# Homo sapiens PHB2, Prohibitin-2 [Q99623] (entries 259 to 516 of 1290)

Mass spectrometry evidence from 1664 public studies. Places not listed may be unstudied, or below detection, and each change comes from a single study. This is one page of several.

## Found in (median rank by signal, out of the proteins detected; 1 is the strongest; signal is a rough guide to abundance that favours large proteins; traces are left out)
hCMEC/D3 cells: no. 210 of 5500 (2 studies, 170 to 250)
Ewing sarcoma xenograft tumors (Homo sapiens with Mus musculus): no. 210 of 5600 (1 study)
medulloblastoma tumor: no. 260 of 8300 (1 study)
middle temporal gyrus: no. 160 of 3200 (1 study)
ReN-derived astrocytes: no. 140 of 2300 (1 study)
cortical plate: no. 150 of 2600 (1 study)
DKFZ-BT66 cells: no. 220 of 5700 (1 study)
colorectal cancer organoids: no. 200 of 4600 (4 studies, 27 to 460)
bone marrow leukemic blasts: no. 140 of 2200 (1 study)
skin dermal-epidermal junction: no. 88 of 920 (1 study)
gastric tumor tissue: no. 110 of 1500 (1 study)
NT2-D1 cells: no. 200 of 4800 (1 study)
lung microvascular endothelial cells: no. 200 of 4600 (1 study)
craniopharyngioma: no. 180 of 3600 (1 study)
HEL92.1.7 cells: no. 220 of 5800 (1 study)
OV81.2 cells: no. 250 of 7200 (1 study)
CD8+ CAR-T cells: no. 230 of 6400 (1 study)
colon organoids: no. 170 of 3300 (3 studies, 90 to 200)
iPSC-derived astrocytes: no. 240 of 6800 (4 studies, 86 to 410)
pericytes (Homo sapiens with Human immunodeficiency virus 1 with Severe acute respiratory syndrome coronavirus 2): no. 240 of 6500 (1 study)
midbrain organoids: no. 200 of 4400 (2 studies, 170 to 220)
right ventricle myocardium: no. 150 of 2600 (1 study)
thyroid gland: no. 190 of 4000 (3 studies, 110 to 250)
left atrium: no. 220 of 5300 (1 study)
KMS-34 cells: no. 200 of 4700 (1 study)
cholangiocytes: no. 260 of 7500 (1 study)
OPM-2 cells: no. 270 of 8100 (1 study)
brain endothelial cells: no. 280 of 8500 (1 study)
astrocytes: no. 190 of 4000 (3 studies, 120 to 220)
hESC-derived organoids: no. 260 of 7200 (1 study)
KBM-7 cells: no. 260 of 7500 (1 study)
OSU-CLL cells: no. 88 of 840 (1 study)
A673 cells: no. 230 of 5900 (2 studies, 210 to 260)
MOLM-13 cells: no. 210 of 4800 (4 studies, 140 to 290)
SW1710 cells: no. 150 of 2500 (1 study)
pericytes (Homo sapiens with Severe acute respiratory syndrome coronavirus 2): no. 250 of 6500 (1 study)
A549 cells (Homo sapiens with Human adenovirus C serotype 5): no. 230 of 5600 (1 study)
breast tumor: no. 170 of 3200 (9 studies, middle half 120 to 240)
medulloblastoma: no. 270 of 7700 (2 studies, 250 to 290)
ERα-CALUX cells: no. 210 of 4700 (1 study)
SK-MEL-28 cells: no. 260 of 7000 (2 studies, 140 to 380)
92-1 cells: no. 170 of 2900 (1 study)
MNT-1 cells: no. 230 of 5800 (2 studies, 210 to 260)
adrenal medulla: no. 150 of 2400 (1 study)
colorectal adenoma: no. 220 of 5200 (2 studies, 150 to 290)
bronchial epithelial cells: no. 190 of 3700 (3 studies, 120 to 600)
EA.hy926 cells: no. 270 of 7900 (2 studies, 160 to 390)
honeycomb cyst airway: no. 180 of 3500 (1 study)
intestinal organoid monolayers (Homo sapiens with microbial community): no. 250 of 6300 (1 study)
iPSC-derived cardiomyocytes: no. 210 of 4600 (8 studies, middle half 160 to 340)
exocrine pancreas parenchyma: no. 150 of 2500 (1 study)
liver endothelial cells: no. 290 of 8400 (1 study)
bone marrow plasma cells: no. 220 of 4900 (2 studies, 160 to 280)
Burkitt lymphoma tumor: no. 220 of 4900 (1 study)
LNCaP-abl cells: no. 140 of 1900 (1 study)
SK-N-BE(2)-C cells: no. 210 of 4700 (1 study)
intracellular in epithelial cells (Pseudomonas aeruginosa with Homo sapiens): no. 200 of 4200 (1 study)
right atrium: no. 230 of 5200 (2 studies, 200 to 250)
mobilized peripheral blood CD34+ cells: no. 280 of 8300 (1 study)
IGROV1 cells: no. 220 of 5200 (1 study)
QBI-293 cells: no. 260 of 7000 (1 study)
iPSC-derived macrophages: no. 210 of 4500 (4 studies, 170 to 440)
A549-ACE2 cells: no. 240 of 5700 (3 studies, 180 to 340)
blood outgrowth endothelial cells: no. 290 of 8300 (1 study)
iPSC-derived midbrain dopaminergic neurons: no. 260 of 6800 (2 studies, 240 to 280)
lung endothelial cells: no. 290 of 8500 (1 study)
MCF7 cells: no. 200 of 4000 (38 studies, middle half 150 to 300)
cardiac endothelial cells: no. 290 of 8400 (1 study)
brown adipocytes: no. 180 of 3100 (1 study)
MCF7-TR cells: no. 110 of 1300 (1 study)
pancreatic stellate cells: no. 210 of 4200 (1 study)
cardiac microtissue: no. 180 of 3300 (1 study)
Hep3B2.1-7 cells: no. 260 of 6600 (1 study)
OCI-AML2 cells: no. 230 of 5200 (2 studies, 120 to 350)
LS174T cells: no. 220 of 4700 (2 studies)
U-87 MG cells: no. 230 of 5200 (4 studies, 99 to 430)
A431/CCKBR cells: no. 190 of 3500 (1 study)
pancreas: no. 220 of 4500 (5 studies, 92 to 340)
gingival fibroblasts (Homo sapiens with Human alphaherpesvirus 1): no. 230 of 5200 (1 study)
UMRC-2 cells: no. 160 of 2400 (1 study)
SCC-25 cells: no. 180 of 3300 (1 study)
dermal lymphatic endothelial cells: no. 220 of 4600 (1 study)
glioma stem cells: no. 270 of 7000 (3 studies, 100 to 280)
LX-2 cells: no. 280 of 7300 (2 studies, 270 to 290)
kidney endothelial cells: no. 300 of 8500 (1 study)
UT-7 cells: no. 250 of 5900 (1 study)
kidney tubular epithelial cells: no. 310 of 9200 (1 study)
imBMEP-A cells: no. 190 of 3500 (1 study)
iPSC-derived neural cells: no. 300 of 8300 (1 study)
iPSC-derived dopaminergic neurons: no. 310 of 8800 (1 study)
epithelial cells: no. 180 of 2900 (1 study)
Caco-2 cells (Homo sapiens with Severe acute respiratory syndrome coronavirus 2): no. 240 of 5100 (4 studies, 110 to 420)
HBEC3-KT cells: no. 230 of 4600 (1 study)
oral squamous cell carcinoma: no. 220 of 4600 (1 study)
left ventricle myocardium: no. 170 of 2700 (3 studies, 140 to 240)
H1975 cells: no. 180 of 3000 (1 study)
colorectal tumor: no. 210 of 4000 (5 studies, 110 to 310)
colon: no. 200 of 3500 (10 studies, middle half 150 to 290)
COR-L24 cells: no. 310 of 8500 (1 study)
HUVEC: no. 260 of 6000 (7 studies, 73 to 570)
low-grade serous ovarian carcinoma cell lines: no. 250 of 5500 (1 study)
pheochromocytoma cells: no. 200 of 3600 (1 study)
EOL-1 cells: no. 260 of 5900 (1 study)
brain: no. 220 of 4300 (6 studies, 16 to 400)
A549-ACE2 cells (Homo sapiens with Severe acute respiratory syndrome coronavirus 2): no. 260 of 5700 (3 studies, 210 to 340)
HL-60 cells: no. 230 of 4600 (6 studies, 61 to 370)
liver metastasis: no. 290 of 7000 (1 study)
OCI-AML5 cells: no. 260 of 5900 (1 study)
HK-2 cells: no. 240 of 4600 (2 studies, 140 to 330)
ES-2 cells: no. 240 of 4800 (1 study)
SW48 cells: no. 200 of 3400 (1 study)
SK-N-BE(2) cells (Homo sapiens with Human alphaherpesvirus 3): no. 260 of 5600 (1 study)
transplanted colon organoids: no. 240 of 4700 (1 study)
GAMG cells: no. 290 of 7000 (2 studies, 270 to 320)
interventricular septum: no. 260 of 5400 (1 study)
H292 cells: no. 140 of 1700 (1 study)
Ramos cells: no. 240 of 4500 (5 studies, 140 to 640)
leukemic stem/progenitor cells: no. 310 of 7800 (1 study)
DKFZ-BT40 cells: no. 270 of 5600 (1 study)
dermal microvascular endothelial cells: no. 290 of 6700 (2 studies, 140 to 440)
KG-1a cells: no. 280 of 6000 (1 study)
macrophages: no. 220 of 3600 (2 studies, 68 to 360)
iPS cells: no. 210 of 3400 (5 studies, 170 to 360)
BT-474 cells: no. 270 of 5600 (3 studies, 170 to 920)
tumor: no. 280 of 6200 (1 study)
GP2d cells: no. 280 of 6200 (1 study)
MCF10A cells: no. 210 of 3400 (11 studies, middle half 120 to 280)
PL45 cells: no. 180 of 2500 (1 study)
HT-29 cells: no. 310 of 7100 (6 studies, 100 to 860)
ACHN cells: no. 210 of 3400 (1 study)
RERF-LC-KJ cells: no. 210 of 3300 (1 study)
SEM cells: no. 330 of 8100 (1 study)
pancreatic islets: no. 250 of 4700 (3 studies, 150 to 2200)
CHME3 cells: no. 220 of 3800 (1 study)
NCI-H1975 cells: no. 270 of 5500 (2 studies, 250 to 290)
CD3+ T cells: no. 200 of 3100 (1 study)
acute myeloid leukemia cells: no. 240 of 4300 (1 study)
small airway: no. 190 of 2600 (1 study)
HEL cells: no. 270 of 5500 (1 study)
BPH1 cells: no. 150 of 1600 (1 study)
intervertebral disc: no. 140 of 1400 (1 study)
MOLT-4 cells: no. 280 of 5600 (2 studies, 270 to 290)
iPSC-derived microglia: no. 260 of 4800 (4 studies, 150 to 500)
NCI-H838 cells: no. 210 of 3100 (1 study)
HFFF2 cells (Homo sapiens with Human betaherpesvirus 5): no. 310 of 6800 (1 study)
NIH:OVCAR-3 cells: no. 260 of 4900 (1 study)
HFF-1 cells: no. 260 of 4700 (4 studies, 240 to 410)
MEL202 R625G-DEG cells: no. 330 of 7900 (1 study)
NALM-6 cells: no. 340 of 8100 (1 study)
H9 embryonic stem cells: no. 250 of 4600 (1 study)
AMO-1 cells: no. 240 of 3900 (2 studies, 97 to 380)
CD34+ bone marrow cells: no. 240 of 4100 (1 study)
LP-1 cells: no. 340 of 8100 (1 study)
pancreatic β-like cell spheroids: no. 180 of 2400 (1 study)
peripheral blood leukocytes: no. 240 of 4100 (1 study)
teratoma: no. 220 of 3400 (1 study)
AC16 cells: no. 310 of 6500 (2 studies, 220 to 400)
substantia nigra: no. 220 of 3200 (4 studies, 150 to 250)
THP-1 cells (Homo sapiens with Semliki Forest virus): no. 270 of 4900 (1 study)
hepatic progenitor cells: no. 220 of 3400 (1 study)
anterior lens capsule: no. 290 of 5500 (1 study)
cortical neurons: no. 180 of 2200 (1 study)
differentiated SH-SY5Y cells: no. 140 of 1300 (1 study)
HCC38 cells: no. 120 of 960 (1 study)
vertebra bone marrow: no. 290 of 5400 (1 study)
kidney: no. 200 of 2700 (10 studies, middle half 120 to 400)
2-cell embryo: no. 300 of 6100 (1 study)
hippocampus: no. 250 of 4100 (4 studies, 100 to 420)
BEAS-2B cells: no. 200 of 2500 (3 studies, 180 to 380)
organotypic epidermis: no. 320 of 6700 (1 study)
heart: no. 190 of 2400 (6 studies, 160 to 480)
T cells: no. 240 of 3700 (7 studies, 130 to 370)
MFM223 and MDA-MB-231 cells: no. 330 of 6900 (1 study)
OE19 cells: no. 220 of 3200 (1 study)
microglia: no. 340 of 7200 (1 study)
iPSC-derived astrocytes (Homo sapiens with JC polyomavirus): no. 340 of 7600 (1 study)
OVCAR-8 cells: no. 310 of 6000 (3 studies, 200 to 390)
RS4;11 cells: no. 300 of 5800 (1 study)
cancer cell lines: no. 340 of 6900 (2 studies, 160 to 510)
memory T cells: no. 300 of 5500 (1 study)
cancer-associated fibroblasts: no. 330 of 6700 (2 studies, 210 to 450)
ventricular zone: no. 200 of 2600 (1 study)
dentate gyrus: no. 280 of 4900 (1 study)
iPSC-derived myoblasts: no. 310 of 5700 (1 study)
osteoblasts: no. 340 of 7100 (1 study)
HGEK-16 gingival keratinocytes (Homo sapiens with Aggregatibacter actinomycetemcomitans): no. 240 of 3300 (1 study)
U-937 cells: no. 290 of 4900 (7 studies, 170 to 1100)
ovarian clear cell carcinoma cells: no. 320 of 6100 (1 study)
skin organoid epidermis: no. 340 of 7100 (1 study)
granulosa cells: no. 260 of 4000 (4 studies, 160 to 520)
PC-3 cells: no. 310 of 5800 (10 studies, middle half 260 to 390)
high-grade glioma: no. 240 of 3500 (2 studies, 230 to 250)
small intestine epithelium: no. 120 of 890 (1 study)
neuroepithelial stem cells: no. 240 of 3200 (1 study)
blastocyst: no. 310 of 5800 (1 study)
C1R cells: no. 200 of 2200 (1 study)
glioblastoma: no. 240 of 3400 (8 studies, middle half 170 to 260)
paraganglioma: no. 240 of 3500 (1 study)
naive B cells: no. 240 of 3300 (2 studies, 210 to 270)
NB4 cells: no. 290 of 4900 (2 studies, 280 to 310)
cultured adipocytes: no. 320 of 6000 (1 study)
naive T cells: no. 310 of 5400 (1 study)
heart left ventricle: no. 230 of 3100 (5 studies, 150 to 420)
conventional CD4+ T cells: no. 230 of 3000 (1 study)
melanoma: no. 360 of 7300 (3 studies, 230 to 2300)
podocytes: no. 220 of 2700 (2 studies, 190 to 240)
ascending colon: no. 200 of 2300 (1 study)
SCC13 cells: no. 280 of 4400 (1 study)
kidney tubulointerstitium: no. 350 of 6800 (1 study)
SET-2 cells: no. 330 of 5900 (1 study)
regulatory T cells: no. 240 of 3100 (1 study)
epithelium overlying fibroblastic foci: no. 210 of 2500 (1 study)
DU145 cells: no. 340 of 6200 (2 studies, 260 to 410)
germinal vesicle oocytes: no. 330 of 6000 (1 study)
articular cartilage: no. 270 of 3800 (2 studies, 150 to 380)
CD8+ T cells: no. 210 of 2400 (4 studies, 160 to 350)
HMC3 cells: no. 390 of 8100 (2 studies, 300 to 470)
colon cancer cells: no. 340 of 6100 (1 study)
SW480 and SW620 cells: no. 260 of 3700 (1 study)
RCC4 cells: no. 340 of 6300 (1 study)
Huh1 cells: no. 330 of 5900 (2 studies, 170 to 500)
stem cell-derived cardiomyocyte aggregates: no. 270 of 4000 (1 study)
MDA-MB-231 cells: no. 280 of 4100 (40 studies, middle half 200 to 350)
amygdala: no. 180 of 1700 (1 study)
BxPC-3 cells: no. 250 of 3300 (3 studies, 250 to 310)
SK-MEL-239 cells: no. 300 of 4700 (1 study)
Huh7 cells (Homo sapiens with Severe acute respiratory syndrome coronavirus 2): no. 340 of 5900 (2 studies, 120 to 560)
A549 cells (Homo sapiens with Simian adenovirus Y25 with Severe acute respiratory syndrome coronavirus 2): no. 350 of 6400 (1 study)
HEK293T cells (Homo sapiens with Severe acute respiratory syndrome coronavirus 2): no. 320 of 5200 (1 study)
HPAC cells: no. 220 of 2400 (3 studies, 210 to 530)
MSTO-211H spheroids: no. 84 of 360 (1 study)
hematopoietic stem cells: no. 260 of 3500 (1 study)
A549-ACE2 cells (Homo sapiens with Severe acute respiratory syndrome-related coronavirus): no. 330 of 5700 (1 study)
alveolar type 2 epithelial cells: no. 230 of 2600 (1 study)
NCI-H292 cells: no. 200 of 2000 (1 study)
lentoid bodies: no. 420 of 8700 (1 study)
AGS cells: no. 320 of 5300 (3 studies, 200 to 360)
brainstem: no. 280 of 4000 (1 study)
H1792 cells: no. 240 of 2900 (1 study)
HCC1937 cells: no. 290 of 4100 (1 study)
neural stem cell spheroids: no. 230 of 2600 (1 study)
tumor-associated macrophages: no. 310 of 4700 (2 studies, 270 to 350)
3D bone model: no. 260 of 3300 (1 study)
lung tumor: no. 310 of 4700 (5 studies, 200 to 570)
cerebral cortex: no. 310 of 4600 (6 studies, 200 to 360)
thoracic aorta: no. 380 of 6800 (1 study)
parietal cortex: no. 280 of 3700 (1 study)
induced regulatory T cells: no. 270 of 3500 (1 study)
HGEK-16 gingival keratinocytes (Homo sapiens with Aggregatibacter aphrophilus): no. 270 of 3300 (1 study)
MDA-MB-415 cells: no. 290 of 4000 (1 study)
KURAMOCHI cells: no. 330 of 5100 (1 study)
HPDE cells: no. 230 of 2500 (1 study)
activated CD4+ T cells: no. 270 of 3400 (1 study)
cytotrophoblast progenitor cells: no. 250 of 2900 (1 study)
prostate tumor xenograft: no. 180 of 1500 (1 study)
cerebellum: no. 290 of 3700 (5 studies, 220 to 580)
OMM2.5 cells: no. 270 of 3400 (1 study)
LUHMES cells: no. 330 of 4700 (2 studies, 180 to 470)